Insoluble proteins of bovine lens outer cortex fiber cells (outer region 2) [1-310 of 1243]

Fiber cells from the cortex of bovine lenses were cut out by laser capture microdissection. The outer cortex was divided into two zones, set using a dye penetration experiment that marks where an extracellular diffusion barrier forms between fibers, and an inner cortical zone was taken separately. This page covers the second outer zone. Proteins were split into soluble and insoluble fractions, and this is the insoluble fraction, which is rich in membrane and cytoskeletal material.

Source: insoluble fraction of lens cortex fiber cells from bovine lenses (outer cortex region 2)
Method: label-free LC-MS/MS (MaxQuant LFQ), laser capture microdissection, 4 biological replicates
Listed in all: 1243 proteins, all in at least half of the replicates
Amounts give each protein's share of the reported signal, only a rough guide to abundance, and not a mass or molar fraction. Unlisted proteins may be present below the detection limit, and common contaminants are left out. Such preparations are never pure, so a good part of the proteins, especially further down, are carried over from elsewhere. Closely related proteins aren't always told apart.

CRYAA (Alpha-crystallin A chain): 140000 ppm, usual location: cytoplasm and nucleus; VIM (Vimentin): 120000 ppm, usual location: cytoplasm and cytoskeleton; CRYAB (Alpha-crystallin B chain): 73000 ppm, usual location: cytoplasm and nucleus; CRYBB2 (Beta-crystallin B2): 69000 ppm; BFSP2 (Phakinin): 57000 ppm, usual location: cell membrane and cytoplasm; GAPDH (Glyceraldehyde-3-phosphate dehydrogenase): 49000 ppm, usual location: cytoplasm and cytosol; ACTG1 (Actin, cytoplasmic 2): 35000 ppm, usual location: cytoplasm and cytoskeleton; SPTBN1 (Spectrin beta chain): 31000 ppm; CA3 (Carbonic anhydrase 3): 30000 ppm, usual location: cytoplasm; BFSP1 (Filensin): 25000 ppm, usual location: cell membrane and cytoplasm; MIP (Lens fiber major intrinsic protein): 20000 ppm, usual location: cell membrane and cell junction; SPTAN1 (Spectrin alpha, non-erythrocytic 1): 17000 ppm; PLEC (Plectin): 12000 ppm; CRYZ (Zeta-crystallin): 12000 ppm, usual location: cytoplasm; CRYBB3 (Beta-crystallin B3): 10000 ppm; CRYBB1 (Beta-crystallin B1): 9700 ppm; ENO1 (Alpha-enolase): 9300 ppm, usual location: cytoplasm and cell membrane; CRYBA1 (Beta-crystallin A3): 8900 ppm; ALDH1A1 (Aldehyde dehydrogenase 1A1): 8000 ppm, usual location: cytoplasm and cytosol; TUBB4B (Tubulin beta-4B chain): 7700 ppm, usual location: cytoplasm and cytoskeleton; TUBA1D (Tubulin alpha-1D chain): 7600 ppm, usual location: cytoplasm and cytoskeleton; GJA8 (Gap junction protein): 7100 ppm; FABP5 (Fatty acid-binding protein 5): 7000 ppm, usual location: cytoplasm and nucleus; PGK1 (Phosphoglycerate kinase 1): 6500 ppm, usual location: cytoplasm and cytosol; CRYBA4 (Beta-crystallin A4): 6400 ppm.
PRX (Periaxin): 6100 ppm, usual location: nucleus and cytoplasm; CRYGS (Gamma-crystallin S): 6000 ppm; FLNA (Filamin A): 5600 ppm; BASP1 (Brain acid soluble protein 1): 5500 ppm, usual location: cell membrane and cell projection; LAP3 (Cytosol aminopeptidase): 5200 ppm, usual location: cytoplasm; AHNAK (AHNAK nucleoprotein): 5200 ppm; EEF1A1 (Elongation factor 1-alpha 1): 4600 ppm, usual location: cytoplasm and nucleus; GSTM1 (Glutathione S-transferase Mu 1): 4500 ppm, usual location: cytoplasm; PALM2 (Paralemmin 2): 4500 ppm; ANXA2 (Annexin A2): 4400 ppm, usual location: secreted and extracellular space; SNCG (Gamma-synuclein): 4100 ppm, usual location: cytoplasm and perinuclear region; ACTC1/ACTA2/ACTG2 (Actin, alpha cardiac muscle 1): 4000 ppm, usual location: cytoplasm and cytoskeleton; ANK2 (Ankyrin 2): 4000 ppm; GJA3 (Gap junction alpha-3 protein): 3700 ppm, usual location: cell membrane and cell junction; LGSN (Lengsin, lens protein with glutamine synthetase domain): 3700 ppm; CRYBA2 (Beta-crystallin A2): 3600 ppm; CTNNB1 (Catenin beta-1): 3400 ppm, usual location: cytoplasm and nucleus; PALM (Paralemmin): 3400 ppm; NRCAM (Neuronal cell adhesion molecule): 3300 ppm; LCTL (Lactase like): 2800 ppm; NCAM1 (Neural cell adhesion molecule 1): 2700 ppm, usual location: cell membrane; GRIFIN (Galectin): 2600 ppm; LIM2 (Lens fiber membrane intrinsic protein): 2400 ppm, usual location: membrane; PKM (Pyruvate kinase): 2400 ppm; EEF2 (Elongation factor 2): 2400 ppm, usual location: cytoplasm and nucleus.
TDRD7 (Tudor domain-containing protein 7): 2400 ppm, usual location: cytoplasm; CDH2 (Cadherin-2): 2300 ppm, usual location: cell membrane and sarcolemma; TUBB2A (Tubulin beta chain): 2100 ppm; ARVCF (ARVCF delta catenin family member): 2000 ppm; EZR (Ezrin): 1800 ppm, usual location: apical cell membrane and cell projection; A0A3Q1MJH6 (ANK_REP_REGION domain-containing protein): 1800 ppm; UBA52/RPS27A/UBB/… (Ubiquitin-ribosomal protein eL40 fusion protein): 1800 ppm, usual location: cytoplasm and nucleus; S100A4 (Protein S100-A4): 1700 ppm, usual location: secreted and nucleus; PDCD6IP (Programmed cell death 6 interacting protein): 1600 ppm; DYNC1H1 (Dynein cytoplasmic 1 heavy chain 1): 1500 ppm; KPNB1 (Karyopherin subunit beta 1): 1500 ppm; RAN (GTP-binding nuclear protein Ran): 1500 ppm, usual location: nucleus and cytoplasm; PRDX6 (Peroxiredoxin-6): 1500 ppm, usual location: cytoplasm and lysosome; A0A3Q1MDT7 (Histone H4): 1500 ppm; HSPB1 (Heat shock protein beta-1): 1400 ppm, usual location: cytoplasm and nucleus; GPI (Glucose-6-phosphate isomerase): 1400 ppm, usual location: cytoplasm and secreted; FLNC (Filamin C): 1400 ppm; MAP4 (Microtubule-associated protein): 1400 ppm; PGAM1 (Phosphoglycerate mutase 1): 1400 ppm; CA2 (Carbonic anhydrase 2): 1300 ppm, usual location: cytoplasm and cell membrane; PFKL (ATP-dependent 6-phosphofructokinase, liver type): 1300 ppm, usual location: cytoplasm; HSP90AA1 (Heat shock protein HSP 90-alpha): 1300 ppm, usual location: nucleus and cytoplasm; TUBB5 (Tubulin beta-5 chain): 1200 ppm, usual location: cytoplasm and cytoskeleton; HSPA8 (Heat shock cognate 71 kDa protein): 1200 ppm, usual location: cytoplasm and melanosome; ANXA1 (Annexin A1): 1200 ppm, usual location: nucleus and cytoplasm.
SRI (Sorcin): 1100 ppm; GPD1 (Glycerol-3-phosphate dehydrogenase [NAD(+)], cytoplasmic): 1100 ppm, usual location: cytoplasm; YWHAE (14-3-3 protein epsilon): 1100 ppm, usual location: nucleus and cytoplasm; EPB41 (Protein 4.1): 1100 ppm, usual location: nucleus and cytoplasm; CTNNA2 (Alpha N-catenin): 1000 ppm; CXADR (Coxsackievirus and adenovirus receptor homolog): 990 ppm, usual location: cell membrane and basolateral cell membrane; ALDOA (Fructose-bisphosphate aldolase): 940 ppm; FLOT2 (Flotillin-2): 930 ppm, usual location: cell membrane and membrane; RAC1/RAC2 (Ras-related C3 botulinum toxin substrate 1): 890 ppm, usual location: cell membrane and melanosome; GDI2 (Rab GDP dissociation inhibitor beta): 890 ppm, usual location: cytoplasm and membrane; CLTC (Clathrin heavy chain 1): 880 ppm, usual location: cytoplasmic vesicle membrane and membrane; LGALS3 (Galectin): 880 ppm; LMCD1 (LIM and cysteine-rich domains protein 1): 870 ppm, usual location: cytoplasm and nucleus; FLOT1 (Flotillin-1): 870 ppm, usual location: cell membrane and endosome; CRYGB/CRYGA (Gamma-crystallin B): 870 ppm; H2BC12/H2BC15 (Histone H2B type 1): 860 ppm, usual location: nucleus and chromosome; CCT3 (T-complex protein 1 subunit gamma): 820 ppm, usual location: cytoplasm; PYGL (Glycogen phosphorylase, liver form): 800 ppm, usual location: cytoplasm and cytosol; EPB41L2 (Erythrocyte membrane protein band 4.1 like 2): 800 ppm; TPI1 (Triosephosphate isomerase): 790 ppm, usual location: cytoplasm; CYB5R3 (NADH-cytochrome b5 reductase 3): 770 ppm, usual location: endoplasmic reticulum and mitochondrion; EIF4A2 (Eukaryotic initiation factor 4A-II): 760 ppm; VDAC1 (Non-selective voltage-gated ion channel VDAC1): 750 ppm, usual location: mitochondrion and cell membrane; CANX (Calnexin): 720 ppm; CCT4 (T-complex protein 1 subunit delta): 710 ppm, usual location: cytoplasm and melanosome.
H2AC20/H2AJ (Histone H2A type 2-C): 700 ppm, usual location: nucleus and chromosome; VDAC2 (Non-selective voltage-gated ion channel VDAC2): 690 ppm, usual location: mitochondrion and membrane; NDRG1 (N-myc downstream-regulated gene 1 protein): 690 ppm; ANXA3 (Annexin A3): 680 ppm; CCT2 (T-complex protein 1 subunit beta): 670 ppm, usual location: cytoplasm; IPO5 (Importin 5): 650 ppm; NAP1L4 (Nucleosome assembly protein 1-like 4): 630 ppm; H3-3A/H3-5 (Histone H3.3): 610 ppm, usual location: nucleus and chromosome; CTNNA1 (Catenin alpha-1): 580 ppm; CCT8 (T-complex protein 1 subunit theta): 570 ppm, usual location: cytoplasm and cytoskeleton; MYO1B (MYO1B protein): 550 ppm; ATIC (Bifunctional purine biosynthesis protein ATIC): 550 ppm, usual location: cytoplasm and cytosol; ADH5 (Alcohol dehydrogenase class-3): 550 ppm, usual location: cytoplasm; PSMB5 (Proteasome subunit beta type-5): 520 ppm, usual location: cytoplasm and nucleus; PEBP1 (Phosphatidylethanolamine-binding protein 1): 520 ppm, usual location: cytoplasm; PFN1 (Profilin-1): 510 ppm, usual location: cytoplasm and cytoskeleton; CCT6A (T-complex protein 1 subunit zeta): 510 ppm, usual location: cytoplasm; PACSIN3 (Protein kinase C and casein kinase substrate in neurons 3): 510 ppm; CADM1 (Cell adhesion molecule 1): 500 ppm; ITGA6 (Integrin subunit alpha 6): 500 ppm; KIF5C (Kinesin-like protein): 500 ppm; ANXA8 (Annexin A8): 490 ppm; DPYSL2 (Dihydropyrimidinase-related protein 2): 490 ppm, usual location: cytoplasm and cytosol; TMX3 (TMX3 protein): 480 ppm; PGM5 (PGM5 protein): 460 ppm.
TCP1 (T-complex protein 1 subunit alpha): 460 ppm, usual location: cytoplasm and cytosol; CCT7 (T-complex protein 1 subunit eta): 460 ppm, usual location: cytoplasm; PSMA1 (Proteasome subunit alpha type-1): 460 ppm, usual location: cytoplasm and nucleus; ALDH3A2 (Aldehyde dehydrogenase 3 family member A2): 450 ppm; LRRC40 (Leucine rich repeat containing 40): 440 ppm; YWHAH (14-3-3 protein eta): 430 ppm, usual location: cytoplasm; DST (Uncharacterized protein): 420 ppm; CAND1 (Cullin-associated NEDD8-dissociated protein 1): 380 ppm, usual location: cytoplasm and nucleus; GSTM4 (Glutathione transferase): 370 ppm; CCT5 (CCT-epsilon): 360 ppm; CLIC5 (Chloride intracellular channel protein 5): 360 ppm, usual location: Golgi and cytoplasm; NAPA (Alpha-soluble NSF attachment protein): 360 ppm, usual location: cell membrane; GCLC (Glutamate--cysteine ligase): 350 ppm; DSTN (Destrin): 340 ppm; PSMB1 (Proteasome subunit beta type-1): 340 ppm, usual location: cytoplasm and nucleus; PCBP1 (Poly(rC)-binding protein 1): 330 ppm, usual location: nucleus and cytoplasm; GNAI2 (G protein subunit alpha i2): 330 ppm; EPB41L1 (Erythrocyte membrane protein band 4.1 like 1): 320 ppm; DDX3X (RNA helicase): 310 ppm; DARS1 (Aspartate--tRNA ligase, cytoplasmic): 300 ppm, usual location: cytoplasm; EIF3A (Eukaryotic translation initiation factor 3 subunit A): 300 ppm; SLC25A6 (ADP/ATP translocase 3): 290 ppm, usual location: mitochondrion and membrane; RTN4 (Reticulon): 290 ppm; FHL1 (Four and a half LIM domains 1): 290 ppm; BCAP31 (B-cell receptor-associated protein): 290 ppm.
NAMPT (Nicotinamide phosphoribosyltransferase): 290 ppm; TUBB4A (Tubulin beta-4A chain): 290 ppm, usual location: cytoplasm and cytoskeleton; PCMT1 (Protein-L-isoaspartate(D-aspartate) O-methyltransferase): 290 ppm, usual location: cytoplasm and cytosol; PPIA (Peptidyl-prolyl cis-trans isomerase A): 280 ppm, usual location: cytoplasm and secreted; TLN1 (Talin 1): 280 ppm; HSP90AB1 (Heat shock protein HSP 90-beta): 280 ppm, usual location: cytoplasm and melanosome; CSE1L (Exportin-2): 280 ppm, usual location: cytoplasm and nucleus; RAB2A (RAB2A, member RAS oncogene family): 270 ppm; RHOA (Transforming protein RhoA): 270 ppm, usual location: cell membrane and cytoplasm; FAM114A1 (Protein FAM114A2): 260 ppm; ITGB1 (Integrin beta-1): 260 ppm, usual location: cell membrane and cell projection; EEF1G (Elongation factor 1-gamma): 260 ppm; ZNHIT3 (Zinc finger HIT domain-containing protein 3): 250 ppm, usual location: cytoplasm and nucleus; FN3KRP (Protein-ribulosamine 3-kinase): 250 ppm; PRDX1 (Peroxiredoxin-1): 250 ppm, usual location: cytoplasm; TMEM47 (Transmembrane protein 47): 250 ppm, usual location: membrane and cell junction; NDUFA13 (NADH dehydrogenase [ubiquinone] 1 alpha subcomplex subunit 13): 240 ppm, usual location: mitochondrion and nucleus; ARF2 (ADP-ribosylation factor 2): 240 ppm, usual location: Golgi; GSTP1 (Glutathione S-transferase P): 240 ppm, usual location: cytoplasm and mitochondrion; FKBP2 (Peptidyl-prolyl cis-trans isomerase FKBP2): 240 ppm, usual location: endoplasmic reticulum; GPX4 (Phospholipid hydroperoxide glutathione peroxidase): 240 ppm, usual location: mitochondrion and cytoplasm; PARK7 (Parkinson disease protein 7 homolog): 230 ppm, usual location: cell membrane and cytoplasm; YWHAZ (14-3-3 protein zeta/delta): 220 ppm, usual location: cytoplasm and melanosome; ARL3 (ADP-ribosylation factor-like protein 3): 220 ppm, usual location: Golgi and cytoplasm; YKT6 (Synaptobrevin homolog YKT6): 220 ppm, usual location: cytoplasm and cytosol.
NPEPPS (Aminopeptidase): 210 ppm; EHD1 (EH domain-containing protein 1): 210 ppm, usual location: recycling endosome membrane and early endosome membrane; MYH9 (Myosin heavy chain 9): 210 ppm; PAICS (AIR carboxylase): 210 ppm; CAP2 (Adenylyl cyclase-associated protein): 210 ppm; CRIP2 (Cysteine-rich protein 2): 210 ppm; PYCR3 (Pyrroline-5-carboxylate reductase 3): 210 ppm, usual location: cytoplasm; FAM107B (Protein FAM107B): 210 ppm; PPP2R1A (Serine/threonine-protein phosphatase 2A 65 kDa regulatory subunit A alpha isoform): 210 ppm, usual location: cytoplasm and nucleus; RTCB (RNA-splicing ligase RtcB homolog): 210 ppm, usual location: nucleus and cytoplasm; VCP (Transitional endoplasmic reticulum ATPase): 210 ppm, usual location: cytoplasm and cytosol; KRAS (KRAS proto-oncogene, GTPase): 200 ppm; RIDA (2-iminobutanoate/2-iminopropanoate deaminase): 200 ppm, usual location: cytoplasm and nucleus; KPNA3 (Importin subunit alpha): 200 ppm; PYGB (Glycogen phosphorylase, brain form): 200 ppm; CTTN (Cortactin): 190 ppm; ARPC4 (Actin-related protein 2/3 complex subunit 4): 190 ppm, usual location: cytoplasm and cytoskeleton; ATP5F1A (ATP synthase subunit alpha): 190 ppm; DDX1 (ATP-dependent RNA helicase DDX1): 190 ppm, usual location: nucleus and cytoplasm; RAB1A (RAB1A, member RAS oncogene family): 180 ppm; RPS25 (Small ribosomal subunit protein eS25): 180 ppm, usual location: cytoplasm; USO1 (General vesicular transport factor p115): 180 ppm, usual location: cytoplasm and cytosol; SPART (Spartin): 180 ppm, usual location: cytoplasm and midbody; RAB6B (Ras-related protein Rab-6B): 180 ppm, usual location: Golgi and endoplasmic reticulum; TKT (Transketolase): 180 ppm.
PRDX2 (Peroxiredoxin-2): 180 ppm, usual location: cytoplasm; WDR1 (WD repeat-containing protein 1): 180 ppm, usual location: cytoplasm and cytoskeleton; CFL1 (Cofilin-1): 170 ppm, usual location: nucleus and cytoplasm; RPS3 (Small ribosomal subunit protein uS3): 170 ppm, usual location: cytoplasm and nucleus; LSAMP (Uncharacterized protein): 170 ppm; RPS19 (Small ribosomal subunit protein eS19): 170 ppm, usual location: cytoplasm and nucleus; ABLIM1 (Actin binding LIM protein 1): 170 ppm; SEC14L2 (SEC14-like protein 2): 170 ppm, usual location: cytoplasm and nucleus; EML2 (EMAP like 2): 170 ppm; COTL1 (Coactosin-like protein): 170 ppm, usual location: cytoplasm and cytoskeleton; STAT1 (Signal transducer and activator of transcription): 160 ppm; VAPA (Vesicle-associated membrane protein-associated protein A): 160 ppm, usual location: endoplasmic reticulum and cell junction; VDAC3 (Non-selective voltage-gated ion channel VDAC3): 160 ppm, usual location: mitochondrion and membrane; MAPK3 (Mitogen-activated protein kinase): 160 ppm; P4HA2 (Procollagen-proline 4-dioxygenase): 160 ppm; UCHL1 (Ubiquitin carboxyl-terminal hydrolase isozyme L1): 160 ppm, usual location: cytoplasm and endoplasmic reticulum; VAMP3 (Vesicle-associated membrane protein 3): 160 ppm, usual location: early endosome membrane and recycling endosome membrane; USP5 (Ubiquitin carboxyl-terminal hydrolase): 160 ppm; FLNB (Filamin B): 160 ppm; CORO1B (Coronin): 150 ppm; RAB11B/RAB11A (Ras-related protein Rab-11B): 150 ppm, usual location: recycling endosome membrane and cytoplasmic vesicle; CSRP1 (Cysteine and glycine-rich protein 1): 150 ppm, usual location: nucleus; JUP (Junction plakoglobin): 150 ppm, usual location: cell junction and adherens junction; SMCO3 (Single-pass membrane protein with coiled-coil domains 3): 150 ppm; MGARP (Protein MGARP): 150 ppm, usual location: mitochondrion.
ERLIN2 (Erlin-2): 140 ppm, usual location: endoplasmic reticulum; XPNPEP1 (Xaa-Pro aminopeptidase 1): 140 ppm, usual location: cytoplasm and cytosol; ME1 (Malic enzyme): 140 ppm; FKBP3 (Peptidyl-prolyl cis-trans isomerase FKBP3): 140 ppm, usual location: nucleus; RPS4Y1 (40S ribosomal protein S4): 140 ppm; EIF4G2 (Eukaryotic translation initiation factor 4 gamma 2): 140 ppm; PRKACA (cAMP-dependent protein kinase catalytic subunit alpha): 140 ppm, usual location: cytoplasm and cell membrane; ANXA6 (Annexin A6): 140 ppm, usual location: cytoplasm and melanosome; GNB1 (Guanine nucleotide-binding protein G(I)/G(S)/G(T) subunit beta-1): 140 ppm; CARHSP1 (Calcium regulated heat stable protein 1, 24kDa): 140 ppm; GLTP (Glycolipid transfer protein): 140 ppm, usual location: cytoplasm; RAB5B (RAB5B, member RAS oncogene family): 140 ppm; HSPA4 (Heat shock 70 kDa protein 4): 130 ppm; PHB2 (Prohibitin-2): 130 ppm, usual location: mitochondrion and cytoplasm; UBE2N (Ubiquitin-conjugating enzyme E2 N): 130 ppm; PSMA7 (Proteasome subunit alpha type-7): 130 ppm, usual location: cytoplasm and nucleus; DDX19A (ATP-dependent RNA helicase DDX19A): 130 ppm, usual location: cytoplasm and nucleus; LNPK (Endoplasmic reticulum junction formation protein lunapark): 130 ppm; EIF1AX (Eukaryotic translation initiation factor 4C): 130 ppm; CAPG (Macrophage-capping protein): 130 ppm, usual location: nucleus and cytoplasm; PLA2G16 (LRAT domain-containing protein): 130 ppm; GLRX3 (Glutaredoxin-3): 130 ppm, usual location: cytoplasm and cytosol; RPS10 (Small ribosomal subunit protein eS10): 130 ppm, usual location: cytoplasm and nucleus; AKR1B1 (Aldo-keto reductase family 1 member B1): 130 ppm, usual location: cytoplasm; ACTR1A (Actin related protein 1A): 130 ppm.
SDK2 (Sidekick cell adhesion molecule 2): 130 ppm; CAPRIN2 (Caprin family member 2): 120 ppm; CUL3 (Cullin 3): 120 ppm; PEA15 (15 kDa phosphoprotein enriched in astrocytes): 120 ppm; UBA1 (Ubiquitin-like modifier-activating enzyme 1): 120 ppm, usual location: cytoplasm and mitochondrion; ARPC1A (Actin-related protein 2/3 complex subunit 1A): 120 ppm, usual location: cytoplasm and cytoskeleton; DNAJC7 (DnaJ heat shock protein family (Hsp40) member C7): 120 ppm; LDHB (L-lactate dehydrogenase B chain): 120 ppm, usual location: cytoplasm and mitochondrion; CTNND1 (Catenin delta 1): 120 ppm; ARF6 (ADP-ribosylation factor 6): 120 ppm; HSPA1A/HSPA1B (Heat shock 70 kDa protein 1A): 120 ppm, usual location: cytoplasm and nucleus; ARF4 (ADP-ribosylation factor 4): 120 ppm, usual location: Golgi and membrane; RALA (Small monomeric GTPase): 120 ppm; BPGM (Bisphosphoglycerate mutase): 120 ppm; PSMA2 (Proteasome subunit alpha type-2): 120 ppm, usual location: cytoplasm and nucleus; RNH1 (Ribonuclease inhibitor): 120 ppm; ACTR3 (Actin-related protein 3): 120 ppm, usual location: cytoplasm and cytoskeleton; DCTN1 (Dynactin subunit 1): 120 ppm; PABPC1 (Polyadenylate-binding protein 1): 120 ppm, usual location: cytoplasm and stress granule; TUBA4A (Tubulin alpha-4A chain): 110 ppm, usual location: cytoplasm and cytoskeleton; GART (Trifunctional purine biosynthetic protein adenosine-3): 110 ppm; PHB1 (Prohibitin 1): 110 ppm, usual location: mitochondrion and nucleus; EIF4G1 (Eukaryotic translation initiation factor 4 gamma 1): 110 ppm; ARL6IP5 (PRA1 family protein 3): 110 ppm, usual location: endoplasmic reticulum and cell membrane; YWHAG (14-3-3 protein gamma): 110 ppm, usual location: cytoplasm and cytosol.
CKAP5 (Cytoskeleton associated protein 5): 110 ppm; ATP5PB (ATP synthase peripheral stalk subunit b, mitochondrial): 110 ppm, usual location: mitochondrion; SBDS (Ribosome maturation protein SBDS): 110 ppm, usual location: cytoplasm and nucleus; UBE2L3 (Ubiquitin-conjugating enzyme E2 L3): 110 ppm, usual location: nucleus and cytoplasm; GDI1 (Rab GDP dissociation inhibitor alpha): 110 ppm, usual location: cytoplasm and Golgi; EIF5 (Eukaryotic translation initiation factor 5): 110 ppm; GSS (Glutathione synthetase): 110 ppm; SQOR (Pyr_redox_2 domain-containing protein): 110 ppm; DDAH1 (N(G),N(G)-dimethylarginine dimethylaminohydrolase 1): 110 ppm; PSMB2 (Proteasome subunit beta type-2): 110 ppm, usual location: cytoplasm and nucleus; CADM2 (Cell adhesion molecule 2): 110 ppm; ARPC3 (Actin-related protein 2/3 complex subunit 3): 100 ppm, usual location: cytoplasm and cytoskeleton; IPO7 (Importin 7): 100 ppm; JAM2 (JAM2 protein): 100 ppm; TXNL1 (Thioredoxin like 1): 100 ppm; ACTN4 (Alpha-actinin-4): 100 ppm, usual location: nucleus and cytoplasm; ACTR2 (Actin-related protein 2): 100 ppm, usual location: cytoplasm and cytoskeleton; PSMC1 (Proteasome 26S subunit, ATPase 1): 100 ppm; CLASP2 (Cytoplasmic linker associated protein 2): 100 ppm; GCLM (Glutamate--cysteine ligase regulatory subunit): 100 ppm; LASP1 (LIM and SH3 domain protein 1): 100 ppm, usual location: cytoplasm and cell cortex; FH (Fumarate hydratase, mitochondrial): 100 ppm; RPS18 (Small ribosomal subunit protein uS13): 99 ppm, usual location: cytoplasm; ACAA2 (3-ketoacyl-CoA thiolase, mitochondrial): 98 ppm, usual location: mitochondrion; PRXL2B (Prostamide/prostaglandin F synthase): 98 ppm, usual location: cytoplasm and cytosol.
PSMC5 (26S proteasome regulatory subunit 8): 98 ppm, usual location: cytoplasm and nucleus; NME1-2/NME1-1 (Nucleoside diphosphate kinase A 2): 97 ppm, usual location: cytoplasm and cell membrane; CNDP2 (Cytosolic non-specific dipeptidase): 97 ppm, usual location: cytoplasm; ARPC2 (Actin-related protein 2/3 complex subunit 2): 97 ppm, usual location: cytoplasm and cytoskeleton; ETF1 (Eukaryotic peptide chain release factor subunit 1): 97 ppm, usual location: cytoplasm; CLIC1 (Chloride intracellular channel protein 1): 96 ppm, usual location: nucleus and cytoplasm; SYNCRIP (Synaptotagmin binding cytoplasmic RNA interacting protein): 96 ppm; SYPL1 (Synaptophysin like 1): 96 ppm; PLS3 (Plastin-3): 96 ppm, usual location: cytoplasm; PSMD2 (26S proteasome non-ATPase regulatory subunit 2): 95 ppm.

Besides alpha- and beta-crystallins, the top ranks hold vimentin, the beaded-filament proteins phakinin and filensin, and the water channel MIP (aquaporin-0), all hallmarks of lens fiber cells. The gap-junction connexins GJA8 and GJA3 and the fiber membrane protein LIM2 also appear. Crystallins are so abundant that they remain prominent even in an insoluble fraction.